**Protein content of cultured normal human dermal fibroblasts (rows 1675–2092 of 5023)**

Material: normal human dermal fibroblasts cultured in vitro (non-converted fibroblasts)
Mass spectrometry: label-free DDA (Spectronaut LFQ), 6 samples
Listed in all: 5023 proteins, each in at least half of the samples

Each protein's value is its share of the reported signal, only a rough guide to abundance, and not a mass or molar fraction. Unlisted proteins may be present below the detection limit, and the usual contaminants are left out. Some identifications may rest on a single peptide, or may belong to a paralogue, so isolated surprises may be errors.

1675. DNPEP Aspartyl aminopeptidase  91 ppm
1676. CUL7 Cullin-7  91 ppm
1677. RAB32 Ras-related protein Rab-32  91 ppm
1678. SNU13 NHP2-like protein 1  91 ppm
1679. ARFIP1 Arfaptin-1  90 ppm
1680. ANP32B Acidic leucine-rich nuclear phosphoprotein 32 family member B  90 ppm
1681. ARL8B ADP-ribosylation factor-like protein 8B  90 ppm
1682. ITPA Inosine triphosphate pyrophosphatase  90 ppm
1683. RECK Reversion-inducing cysteine-rich protein with Kazal motifs  90 ppm
1684. PTPA Serine/threonine-protein phosphatase 2A activator  90 ppm
1685. SLC1A5 Neutral amino acid transporter B(0)  90 ppm
1686. SNX5 Sorting nexin-5  90 ppm
1687. CASP4 Caspase-4  90 ppm
1688. MXRA8 Matrix remodeling-associated protein 8  90 ppm
1689. RPS10 Small ribosomal subunit protein eS10  90 ppm
1690. GYS1 Glycogen [starch] synthase, muscle  90 ppm
1691. C11orf54 Ester hydrolase C11orf54  90 ppm
1692. ABCF2 ATP-binding cassette sub-family F member 2  89 ppm
1693. VPS33A Vacuolar protein sorting-associated protein 33A  89 ppm
1694. FIS1 Mitochondrial fission 1 protein  89 ppm
1695. GBF1 Golgi-specific brefeldin A-resistance guanine nucleotide exchange factor 1  89 ppm
1696. RSL1D1 Ribosomal L1 domain-containing protein 1  89 ppm
1697. LYPLA2 Acyl-protein thioesterase 2  89 ppm
1698. TNS1 Tensin-1  89 ppm
1699. ACTL6A Actin-like protein 6A  89 ppm
1700. ABCD3 ATP-binding cassette sub-family D member 3  89 ppm
1701. SRPRA Signal recognition particle receptor subunit alpha  89 ppm
1702. BMP2K BMP-2-inducible protein kinase  89 ppm
1703. NSFL1C NSFL1 cofactor p47  89 ppm
1704. EIF6 Eukaryotic translation initiation factor 6  89 ppm
1705. RAB5B Ras-related protein Rab-5B  89 ppm
1706. MPRIP Myosin phosphatase Rho-interacting protein  88 ppm
1707. FAM50A Protein FAM50A  88 ppm
1708. CAD Multifunctional protein CAD  88 ppm
1709. HEBP2 Heme-binding protein 2  88 ppm
1710. SCAMP3 Secretory carrier-associated membrane protein 3  88 ppm
1711. TRMT112 Multifunctional methyltransferase subunit TRM112-like protein  88 ppm
1712. RAB8B Ras-related protein Rab-8B  88 ppm
1713. PTK2 Focal adhesion kinase 1  88 ppm
1714. GRB2 Growth factor receptor-bound protein 2  88 ppm
1715. SMARCC1 SWI/SNF complex subunit SMARCC1  88 ppm
1716. PMM2 Phosphomannomutase 2  88 ppm
1717. POLDIP2 Polymerase delta-interacting protein 2  87 ppm
1718. FKBP8 Peptidyl-prolyl cis-trans isomerase FKBP8  87 ppm
1719. ELMO2 Engulfment and cell motility protein 2  87 ppm
1720. FADS2 Acyl-CoA 6-desaturase  87 ppm
1721. PAK1 Serine/threonine-protein kinase PAK 1  87 ppm
1722. TMOD3 Tropomodulin-3  87 ppm
1723. CDH2 Cadherin-2  87 ppm
1724. GOLIM4 Golgi integral membrane protein 4  87 ppm
1725. QDPR Dihydropteridine reductase  87 ppm
1726. STUB1 E3 ubiquitin-protein ligase CHIP  87 ppm
1727. PNPO Pyridoxine-5'-phosphate oxidase  87 ppm
1728. BIRC2 Baculoviral IAP repeat-containing protein 2  87 ppm
1729. ECHDC1 Ethylmalonyl-CoA decarboxylase  86 ppm
1730. FDXR NADPH:adrenodoxin oxidoreductase, mitochondrial  86 ppm
1731. EML2 Echinoderm microtubule-associated protein-like 2  86 ppm
1732. SREK1 Splicing regulatory glutamine/lysine-rich protein 1  86 ppm
1733. SLC25A13 Electrogenic aspartate/glutamate antiporter SLC25A13, mitochondrial  86 ppm
1734. ENAH Protein enabled homolog  86 ppm
1735. SCRN2 Secernin-2  86 ppm
1736. PCCA Propionyl-CoA carboxylase alpha chain, mitochondrial  86 ppm
1737. CBR3 Carbonyl reductase [NADPH] 3  85 ppm
1738. ITGA3 Integrin alpha-3  85 ppm
1739. CERS2 Ceramide synthase 2  85 ppm
1740. PRKG1 cGMP-dependent protein kinase 1  85 ppm
1741. PPP1R18 Phostensin  85 ppm
1742. TMEM126A Transmembrane protein 126A  85 ppm
1743. SRPRB Signal recognition particle receptor subunit beta  85 ppm
1744. SF3A1 Splicing factor 3A subunit 1  85 ppm
1745. FMNL3 Formin-like protein 3  85 ppm
1746. USP24 Ubiquitin carboxyl-terminal hydrolase 24  85 ppm
1747. FARSA Phenylalanine--tRNA ligase alpha subunit  84 ppm
1748. VBP1 Prefoldin subunit 3  84 ppm
1749. PPIL3 Peptidyl-prolyl cis-trans isomerase-like 3  84 ppm
1750. SNAP23 Synaptosomal-associated protein 23  84 ppm
1751. EXOC2 Exocyst complex component 2  84 ppm
1752. PRKAG1 5'-AMP-activated protein kinase subunit gamma-1  84 ppm
1753. TRMT10C tRNA methyltransferase 10 homolog C  84 ppm
1754. SNRNP200 U5 small nuclear ribonucleoprotein 200 kDa helicase  84 ppm
1755. UBQLN2 Ubiquilin-2  84 ppm
1756. ENDOD1 Endonuclease domain-containing 1 protein  84 ppm
1757. VPS53 Vacuolar protein sorting-associated protein 53 homolog  84 ppm
1758. PMPCA Mitochondrial-processing peptidase subunit alpha  84 ppm
1759. BZW2 eIF5-mimic protein 1  84 ppm
1760. CDC42EP1 Cdc42 effector protein 1  84 ppm
1761. LMCD1 LIM and cysteine-rich domains protein 1  83 ppm
1762. HIP1 Huntingtin-interacting protein 1  83 ppm
1763. SCPEP1 Retinoid-inducible serine carboxypeptidase  83 ppm
1764. NQO2 Ribosyldihydronicotinamide dehydrogenase [quinone]  83 ppm
1765. MOB1B/MOB1A MOB kinase activator 1B  83 ppm
1766. ADPGK ADP-dependent glucokinase  83 ppm
1767. EHD3 EH domain-containing protein 3  83 ppm
1768. VASP Vasodilator-stimulated phosphoprotein  83 ppm
1769. GFUS GDP-L-fucose synthase  83 ppm
1770. PARP1 Poly [ADP-ribose] polymerase 1  83 ppm
1771. TTLL12 Tubulin--tyrosine ligase-like protein 12  83 ppm
1772. ATG3 Ubiquitin-like-conjugating enzyme ATG3  83 ppm
1773. SRRM1 Serine and arginine repetitive matrix 1  83 ppm
1774. ABCB6 ATP-binding cassette sub-family B member 6  83 ppm
1775. NUP160 Nuclear pore complex protein Nup160  82 ppm
1776. QKI KH domain-containing RNA-binding protein QKI  82 ppm
1777. GALNS N-acetylgalactosamine-6-sulfatase  82 ppm
1778. ACSL1 Long-chain-fatty-acid--CoA ligase 1  82 ppm
1779. SRGAP1 SLIT-ROBO Rho GTPase-activating protein 1  82 ppm
1780. B4DLN1 cDNA FLJ60124, highly similar to Mitochondrial dicarboxylate carrier  82 ppm
1781. DEK Protein DEK  81 ppm
1782. NUP54 Nucleoporin p54  81 ppm
1783. HNRNPA0 Heterogeneous nuclear ribonucleoprotein A0  81 ppm
1784. MGLL Monoglyceride lipase  81 ppm
1785. EXOC3 Exocyst complex component 3  81 ppm
1786. SGTA Small glutamine-rich tetratricopeptide repeat-containing protein alpha  81 ppm
1787. UCHL5 Ubiquitin carboxyl-terminal hydrolase isozyme L5  81 ppm
1788. SAMM50 Sorting and assembly machinery component 50 homolog  81 ppm
1789. LTN1 E3 ubiquitin-protein ligase listerin  81 ppm
1790. ACY1 Aminoacylase-1  81 ppm
1791. AOX1 Aldehyde oxidase  81 ppm
1792. RPL29 Large ribosomal subunit protein eL29  81 ppm
1793. UBE2Z Ubiquitin-conjugating enzyme E2 Z  81 ppm
1794. IPO9 Importin-9  81 ppm
1795. ERAP1 Endoplasmic reticulum aminopeptidase 1  81 ppm
1796. PRAF2 PRA1 family protein 2  81 ppm
1797. HNRNPUL1 Heterogeneous nuclear ribonucleoprotein U-like protein 1  81 ppm
1798. OXSR1 Serine/threonine-protein kinase OSR1  81 ppm
1799. WBP2 WW domain binding protein 2  81 ppm
1800. CLPP ATP-dependent Clp protease proteolytic subunit, mitochondrial  80 ppm
1801. LPCAT2 Lysophosphatidylcholine acyltransferase 2  80 ppm
1802. SLC17A5 Sialin  80 ppm
1803. SRSF10 Serine/arginine-rich splicing factor 10  80 ppm
1804. FECH Ferrochelatase, mitochondrial  80 ppm
1805. HDAC6 Protein deacetylase HDAC6  80 ppm
1806. P3H4 Endoplasmic reticulum protein SC65  80 ppm
1807. SURF4 Surfeit locus protein 4  80 ppm
1808. SERINC1 Serine incorporator 1  80 ppm
1809. BLMH Bleomycin hydrolase  80 ppm
1810. LAMTOR3 Ragulator complex protein LAMTOR3  80 ppm
1811. CTSL Procathepsin L  80 ppm
1812. PPP1CA Serine/threonine-protein phosphatase PP1-alpha catalytic subunit  80 ppm
1813. ARFGAP1 ADP-ribosylation factor GTPase-activating protein 1  80 ppm
1814. CLMP CXADR-like membrane protein  79 ppm
1815. PXN Paxillin  79 ppm
1816. ACAA1 3-ketoacyl-CoA thiolase, peroxisomal  79 ppm
1817. SACM1L Phosphatidylinositol-3-phosphatase SAC1  79 ppm
1818. ALDH4A1 Delta-1-pyrroline-5-carboxylate dehydrogenase, mitochondrial  79 ppm
1819. AGA N(4)-(beta-N-acetylglucosaminyl)-L-asparaginase  79 ppm
1820. CHMP1A Charged multivesicular body protein 1a  79 ppm
1821. BIN1 Myc box-dependent-interacting protein 1  79 ppm
1822. ENOPH1 Enolase-phosphatase E1  79 ppm
1823. PUM1 Pumilio homolog 1  79 ppm
1824. NEXN Nexilin  79 ppm
1825. CORO7 Coronin-7  79 ppm
1826. TNS3 Tensin-3  79 ppm
1827. CLEC16A Protein CLEC16A  79 ppm
1828. PGK2 Phosphoglycerate kinase 2  79 ppm
1829. STMN2 Stathmin-2  79 ppm
1830. MCM5 DNA replication licensing factor MCM5  79 ppm
1831. HRAS GTPase HRas  79 ppm
1832. DTYMK Thymidylate kinase  79 ppm
1833. HMGCL Hydroxymethylglutaryl-CoA lyase, mitochondrial  79 ppm
1834. NXF1 Nuclear RNA export factor 1  79 ppm
1835. DNAJC3 DnaJ homolog subfamily C member 3  79 ppm
1836. MRPL15 Large ribosomal subunit protein uL15m  79 ppm
1837. PSMB8 Proteasome subunit beta type-8  79 ppm
1838. PDXK Pyridoxal kinase  78 ppm
1839. LIX1L LIX1-like protein  78 ppm
1840. TPMT Thiopurine S-methyltransferase  78 ppm
1841. SORBS3 Vinexin  78 ppm
1842. PPP6C Serine/threonine-protein phosphatase 6 catalytic subunit  78 ppm
1843. MYO6 Unconventional myosin-VI  78 ppm
1844. GMPS GMP synthase [glutamine-hydrolyzing]  78 ppm
1845. CC2D1A Coiled-coil and C2 domain-containing protein 1A  78 ppm
1846. RPS15A Small ribosomal subunit protein uS8  78 ppm
1847. GRIPAP1 GRIP1 associated protein 1  77 ppm
1848. STAT3 Signal transducer and activator of transcription  77 ppm
1849. TSFM Elongation factor Ts, mitochondrial  77 ppm
1850. WASHC2A WASH complex subunit 2A  77 ppm
1851. HYPK Huntingtin-interacting protein K  77 ppm
1852. EIF4A3 Eukaryotic initiation factor 4A-III  77 ppm
1853. P2RX4 P2X purinoceptor 4  77 ppm
1854. LIMS1 LIM and senescent cell antigen-like-containing domain protein 1  77 ppm
1855. RAB3GAP2 Rab3 GTPase-activating protein non-catalytic subunit  77 ppm
1856. FN3KRP Ketosamine-3-kinase  77 ppm
1857. NDUFC2 NADH dehydrogenase [ubiquinone] 1 subunit C2  77 ppm
1858. RAB4B Ras-related protein Rab-4B  77 ppm
1859. SUN2 SUN domain-containing protein 2  77 ppm
1860. NIT2 Omega-amidase NIT2  77 ppm
1861. OSTC Oligosaccharyltransferase complex subunit OSTC  77 ppm
1862. CLCN7 H(+)/Cl(-) exchange transporter 7  77 ppm
1863. WASL Actin nucleation-promoting factor WASL  77 ppm
1864. WARS1 Tryptophan--tRNA ligase, cytoplasmic  76 ppm
1865. TMPO Lamina-associated polypeptide 2, isoforms beta/gamma  76 ppm
1866. PPP2R5D Serine/threonine-protein phosphatase 2A 56 kDa regulatory subunit delta isoform  76 ppm
1867. IGF2BP2 Insulin-like growth factor 2 mRNA-binding protein 2  76 ppm
1868. AIDA Axin interactor, dorsalization-associated protein  76 ppm
1869. TP53I11 Tumor protein p53-inducible protein 11  76 ppm
1870. TGFB1I1 Transforming growth factor beta-1-induced transcript 1 protein  76 ppm
1871. ALAD Delta-aminolevulinic acid dehydratase  76 ppm
1872. DDAH2 Putative hydrolase DDAH2  76 ppm
1873. CTNNB1 Catenin beta-1  76 ppm
1874. NUP37 Nucleoporin Nup37  76 ppm
1875. CIRBP Cold-inducible RNA-binding protein  76 ppm
1876. OXR1 Oxidation resistance protein 1  76 ppm
1877. MRPS31 Small ribosomal subunit protein mS31  76 ppm
1878. UBA2 SUMO-activating enzyme subunit 2  76 ppm
1879. DCN Decorin  76 ppm
1880. MALT1 Mucosa-associated lymphoid tissue lymphoma translocation protein 1  76 ppm
1881. CCDC47 PAT complex subunit CCDC47  75 ppm
1882. B2M Beta-2-microglobulin  75 ppm
1883. LRSAM1 E3 ubiquitin-protein ligase LRSAM1  75 ppm
1884. FDFT1 Squalene synthase  75 ppm
1885. CCPG1 Cell cycle progression protein 1  75 ppm
1886. RHOC Rho-related GTP-binding protein RhoC  75 ppm
1887. ARPP19 cAMP-regulated phosphoprotein 19  75 ppm
1888. SNRPA1 U2 small nuclear ribonucleoprotein A'  75 ppm
1889. PKD2 Polycystin-2  75 ppm
1890. NUP153 Nuclear pore complex protein Nup153  75 ppm
1891. DCTN4 Dynactin subunit 4  75 ppm
1892. CDK5RAP3 CDK5 regulatory subunit-associated protein 3  75 ppm
1893. NUDT21 Cleavage and polyadenylation specificity factor subunit 5  75 ppm
1894. ARMC1 Armadillo repeat-containing protein 1  75 ppm
1895. TOR1AIP2 Torsin-1A-interacting protein 2  75 ppm
1896. GOLGB1 Golgin subfamily B member 1  75 ppm
1897. HSBP1 Heat shock factor-binding protein 1  75 ppm
1898. KIAA2013 Uncharacterized protein KIAA2013  75 ppm
1899. ARHGAP17 Rho GTPase-activating protein 17  75 ppm
1900. TCERG1 Transcription elongation regulator 1  75 ppm
1901. EXOC5 Exocyst complex component 5  75 ppm
1902. NFIC Nuclear factor 1 C-type  75 ppm
1903. AK5 Adenylate kinase isoenzyme 5  75 ppm
1904. NDUFAF2 NADH dehydrogenase [ubiquinone] 1 alpha subcomplex assembly factor 2  75 ppm
1905. SNRPB2 U2 small nuclear ribonucleoprotein B''  74 ppm
1906. GPD1L Glycerol-3-phosphate dehydrogenase 1-like protein  74 ppm
1907. HSDL1 Inactive hydroxysteroid dehydrogenase-like protein 1  74 ppm
1908. CRYL1 Lambda-crystallin homolog  74 ppm
1909. SELENBP1 Methanethiol oxidase  74 ppm
1910. NCLN BOS complex subunit NCLN  74 ppm
1911. MAGT1 Dolichyl-diphosphooligosaccharide--protein glycosyltransferase subunit MAGT1  74 ppm
1912. SLC38A2 Sodium-coupled neutral amino acid symporter 2  74 ppm
1913. DPP9 Dipeptidyl peptidase 9  74 ppm
1914. GIPC1 PDZ domain-containing protein GIPC1  74 ppm
1915. IST1 IST1 homolog  74 ppm
1916. EGFR Epidermal growth factor receptor  74 ppm
1917. NF2 Merlin  74 ppm
1918. SPARC SPARC  74 ppm
1919. UFC1 Ubiquitin-fold modifier-conjugating enzyme 1  74 ppm
1920. CBX5 Chromobox protein homolog 5  74 ppm
1921. PPAT Amidophosphoribosyltransferase  73 ppm
1922. EIF2AK2 Interferon-induced, double-stranded RNA-activated protein kinase  73 ppm
1923. PPM1F Protein phosphatase 1F  73 ppm
1924. SRP9 Signal recognition particle 9 kDa protein  73 ppm
1925. FBL rRNA 2'-O-methyltransferase fibrillarin  73 ppm
1926. IMPA1 Inositol monophosphatase 1  73 ppm
1927. HERC4 Probable E3 ubiquitin-protein ligase HERC4  73 ppm
1928. AP1B1 AP-1 complex subunit beta-1  73 ppm
1929. PFKM ATP-dependent 6-phosphofructokinase, muscle type  73 ppm
1930. LZIC Protein LZIC  73 ppm
1931. COL5A1 Collagen alpha-1(V) chain  73 ppm
1932. STAT6 Signal transducer and activator of transcription 6  73 ppm
1933. WDFY1 WD repeat and FYVE domain-containing protein 1  73 ppm
1934. P4HA3 Prolyl 4-hydroxylase subunit alpha-3  73 ppm
1935. PLEKHO2 Pleckstrin homology domain-containing family O member 2  73 ppm
1936. STK24 Serine/threonine-protein kinase 24  73 ppm
1937. PIEZO1 Piezo-type mechanosensitive ion channel component 1  72 ppm
1938. THRAP3 Thyroid hormone receptor-associated protein 3  72 ppm
1939. TMEM59 Transmembrane protein 59  72 ppm
1940. TMEM237 Transmembrane protein 237  72 ppm
1941. CASK Peripheral plasma membrane protein CASK  72 ppm
1942. ARSA Arylsulfatase A  72 ppm
1943. SRP68 Signal recognition particle subunit SRP68  72 ppm
1944. B3GLCT Beta-1,3-glucosyltransferase  72 ppm
1945. SEC24D Protein transport protein Sec24D  72 ppm
1946. PLD3 5'-3' exonuclease PLD3  72 ppm
1947. PRPF8 Pre-mRNA-processing-splicing factor 8  72 ppm
1948. EGLN1 Egl nine homolog 1  72 ppm
1949. ACOX1 Peroxisomal acyl-coenzyme A oxidase 1  72 ppm
1950. LDLR Low-density lipoprotein receptor  72 ppm
1951. STK39 STE20/SPS1-related proline-alanine-rich protein kinase  72 ppm
1952. LAMB1 Laminin subunit beta-1  72 ppm
1953. ABI1 Abl interactor 1  72 ppm
1954. HIBADH 3-hydroxyisobutyrate dehydrogenase, mitochondrial  72 ppm
1955. HLA-B HLA class I histocompatibility antigen, B alpha chain  71 ppm
1956. XPOT Exportin-T  71 ppm
1957. AIP AH receptor-interacting protein  71 ppm
1958. LARP1 La-related protein 1  71 ppm
1959. FNTA Protein farnesyltransferase/geranylgeranyltransferase type-1 subunit alpha  71 ppm
1960. HACD3 Very-long-chain (3R)-3-hydroxyacyl-CoA dehydratase 3  71 ppm
1961. GUK1 Guanylate kinase  71 ppm
1962. DDRGK1 DDRGK domain-containing protein 1  71 ppm
1963. SF3B3 Splicing factor 3B subunit 3  71 ppm
1964. PYCR1 Pyrroline-5-carboxylate reductase 1, mitochondrial  71 ppm
1965. ME2 NAD-dependent malic enzyme, mitochondrial  71 ppm
1966. TAX1BP3 Tax1-binding protein 3  71 ppm
1967. LANCL2 LanC-like protein 2  71 ppm
1968. RANGAP1 Ran GTPase-activating protein 1  71 ppm
1969. COPS8 COP9 signalosome complex subunit 8  71 ppm
1970. SLIT2 Slit homolog 2 protein  71 ppm
1971. CTBP1 C-terminal-binding protein 1  71 ppm
1972. PLA2G15 Lysosomal phospholipase A and acyltransferase  71 ppm
1973. USP9X Ubiquitin carboxyl-terminal hydrolase 9X  71 ppm
1974. STIM1 Stromal interaction molecule 1  70 ppm
1975. NDUFS4 NADH dehydrogenase [ubiquinone] iron-sulfur protein 4, mitochondrial  70 ppm
1976. CD248 Endosialin  70 ppm
1977. PAIP1 Polyadenylate-binding protein-interacting protein 1  70 ppm
1978. PSME3 Proteasome activator complex subunit 3  70 ppm
1979. CNPY4 Protein canopy homolog 4  70 ppm
1980. TXLNA Alpha-taxilin  70 ppm
1981. WASHC4 WASH complex subunit 4  70 ppm
1982. HSDL2 Hydroxysteroid dehydrogenase-like protein 2  70 ppm
1983. UQCRQ Cytochrome b-c1 complex subunit 8  70 ppm
1984. COLGALT1 Procollagen galactosyltransferase 1  70 ppm
1985. COMMD3-BMI1 COMMD3-BMI1 readthrough  70 ppm
1986. ABAT 4-aminobutyrate aminotransferase, mitochondrial  70 ppm
1987. AKR1C2 Aldo-keto reductase family 1 member C2  70 ppm
1988. SULF1 Extracellular sulfatase Sulf-1  70 ppm
1989. KPNA4 Importin subunit alpha-3  70 ppm
1990. RIDA 2-iminobutanoate/2-iminopropanoate deaminase  70 ppm
1991. SGCB Beta-sarcoglycan  70 ppm
1992. UNC45A Protein unc-45 homolog A  69 ppm
1993. BICD2 Protein bicaudal D homolog 2  69 ppm
1994. HMGCS1 Hydroxymethylglutaryl-CoA synthase, cytoplasmic  69 ppm
1995. RNF40 E3 ubiquitin-protein ligase BRE1B  69 ppm
1996. ARFGEF1 Brefeldin A-inhibited guanine nucleotide-exchange protein 1  69 ppm
1997. SEC61G Protein transport protein Sec61 subunit gamma  69 ppm
1998. MAN2A1 Alpha-mannosidase 2  69 ppm
1999. SPATS2L SPATS2-like protein  69 ppm
2000. COPS5 COP9 signalosome complex subunit 5  69 ppm
2001. AFG3L2 Mitochondrial inner membrane m-AAA protease component AFG3L2  69 ppm
2002. STXBP1 Syntaxin-binding protein 1  69 ppm
2003. CNPY3 Protein canopy homolog 3  69 ppm
2004. TRAP1 Heat shock protein 75 kDa, mitochondrial  68 ppm
2005. CSNK2A2 Casein kinase II subunit alpha'  68 ppm
2006. SPG21 Maspardin  68 ppm
2007. DGKA Diacylglycerol kinase alpha  68 ppm
2008. STK4 Serine/threonine-protein kinase 4  68 ppm
2009. ARMCX2 Armadillo repeat-containing X-linked protein 2  68 ppm
2010. VPS16 Vacuolar protein sorting-associated protein 16 homolog  68 ppm
2011. UFD1 Ubiquitin recognition factor in ER-associated degradation protein 1  68 ppm
2012. XPNPEP1 Xaa-Pro aminopeptidase 1  68 ppm
2013. LUM Lumican  68 ppm
2014. PLPP1 Phospholipid phosphatase 1  68 ppm
2015. ITGA6 Integrin alpha-6  68 ppm
2016. LONP1 Lon protease homolog, mitochondrial  68 ppm
2017. COL8A1 Collagen alpha-1(VIII) chain  68 ppm
2018. POFUT2 GDP-fucose protein O-fucosyltransferase 2  68 ppm
2019. ALDH16A1 Aldehyde dehydrogenase family 16 member A1  68 ppm
2020. ITGB3 Integrin beta-3  68 ppm
2021. USP15 Ubiquitin carboxyl-terminal hydrolase 15  68 ppm
2022. SCO1 Protein SCO1 homolog, mitochondrial  68 ppm
2023. TMEM259 Membralin  68 ppm
2024. SH3D19 SH3 domain-containing protein 19  68 ppm
2025. STXBP3 Syntaxin-binding protein 3  68 ppm
2026. AGFG1 Arf-GAP domain and FG repeat-containing protein 1  68 ppm
2027. SFXN1 Sideroflexin-1  68 ppm
2028. VAMP7 Vesicle-associated membrane protein 7  68 ppm
2029. TRIP10 Cdc42-interacting protein 4  67 ppm
2030. CNOT1 CCR4-NOT transcription complex subunit 1  67 ppm
2031. ALPL Alkaline phosphatase, tissue-nonspecific isozyme  67 ppm
2032. PARP4 Protein mono-ADP-ribosyltransferase PARP4  67 ppm
2033. CPT1A Carnitine O-palmitoyltransferase 1, liver isoform  67 ppm
2034. NAMPT Nicotinamide phosphoribosyltransferase  67 ppm
2035. STRN3 Striatin-3  67 ppm
2036. ATF1 Cyclic AMP-dependent transcription factor ATF-1  67 ppm
2037. SLC25A12 Electrogenic aspartate/glutamate antiporter SLC25A12, mitochondrial  67 ppm
2038. CSTF2 Cleavage stimulation factor subunit 2  67 ppm
2039. HPRT1 Hypoxanthine-guanine phosphoribosyltransferase  67 ppm
2040. HDAC1 Histone deacetylase 1  67 ppm
2041. FAF2 FAS-associated factor 2  67 ppm
2042. PPP1R2 Protein phosphatase inhibitor 2  67 ppm
2043. MIA2 Melanoma inhibitory activity protein 2  67 ppm
2044. PCDHGC3 Protocadherin gamma-C3  67 ppm
2045. CBFB Core-binding factor subunit beta  67 ppm
2046. CD9 CD9 antigen  67 ppm
2047. NIPSNAP1 Protein NipSnap homolog 1  67 ppm
2048. DNAJC1 DnaJ homolog subfamily C member 1  67 ppm
2049. C11orf68 UPF0696 protein C11orf68  67 ppm
2050. SLC38A7 Sodium-coupled neutral amino acid transporter 7  67 ppm
2051. ARHGAP18 Rho GTPase-activating protein 18  67 ppm
2052. ADD1 Alpha-adducin  67 ppm
2053. SSRP1 FACT complex subunit SSRP1  66 ppm
2054. TTYH3 Protein tweety homolog 3  66 ppm
2055. CYB561A3 Lysosomal membrane ascorbate-dependent ferrireductase CYB561A3  66 ppm
2056. PCYT2 Ethanolamine-phosphate cytidylyltransferase  66 ppm
2057. UBFD1 Ubiquitin domain-containing protein UBFD1  66 ppm
2058. COMMD5 COMM domain-containing protein 5  66 ppm
2059. IPO4 Importin-4  66 ppm
2060. TNKS1BP1 182 kDa tankyrase-1-binding protein  66 ppm
2061. LSM12 Protein LSM12  66 ppm
2062. AK4 Adenylate kinase 4, mitochondrial  66 ppm
2063. ARF5 ADP-ribosylation factor 5  66 ppm
2064. HGS Hepatocyte growth factor-regulated tyrosine kinase substrate  66 ppm
2065. BCAP29 B-cell receptor-associated protein 29  66 ppm
2066. ALCAM CD166 antigen  66 ppm
2067. PAFAH1B3 Platelet-activating factor acetylhydrolase IB subunit alpha1  66 ppm
2068. SNX8 Sorting nexin-8  66 ppm
2069. EDF1 Endothelial differentiation-related factor 1  66 ppm
2070. NDUFA6 NADH dehydrogenase [ubiquinone] 1 alpha subcomplex subunit 6  66 ppm
2071. FNDC3A Fibronectin type-III domain-containing protein 3A  65 ppm
2072. SUMO1 Small ubiquitin-related modifier 1  65 ppm
2073. ATP6V1D V-type proton ATPase subunit D  65 ppm
2074. DRAP1 Dr1-associated corepressor  65 ppm
2075. GIGYF2 GRB10-interacting GYF protein 2  65 ppm
2076. DEGS1 Sphingolipid delta(4)-desaturase DES1  65 ppm
2077. FNBP1 Formin-binding protein 1  65 ppm
2078. NDUFA8 NADH dehydrogenase [ubiquinone] 1 alpha subcomplex subunit 8  65 ppm
2079. NEDD4 E3 ubiquitin-protein ligase NEDD4  65 ppm
2080. LSM4 U6 snRNA-associated Sm-like protein LSm4  65 ppm
2081. SHFL Shiftless antiviral inhibitor of ribosomal frameshifting protein  65 ppm
2082. NSUN2 RNA cytosine C(5)-methyltransferase NSUN2  65 ppm
2083. SCCPDH Saccharopine dehydrogenase-like oxidoreductase  65 ppm
2084. LRRC15 Leucine-rich repeat-containing protein 15  65 ppm
2085. PAWR PRKC apoptosis WT1 regulator protein  65 ppm
2086. SON Protein SON  65 ppm
2087. SGSH N-sulphoglucosamine sulphohydrolase  65 ppm
2088. PCDHGA12 Protocadherin gamma-A12  64 ppm
2089. PIH1D1 PIH1 domain-containing protein 1  64 ppm
2090. DIAPH1 Protein diaphanous homolog 1  64 ppm
2091. API5 Apoptosis inhibitor 5  64 ppm
2092. RP2 Protein XRP2  64 ppm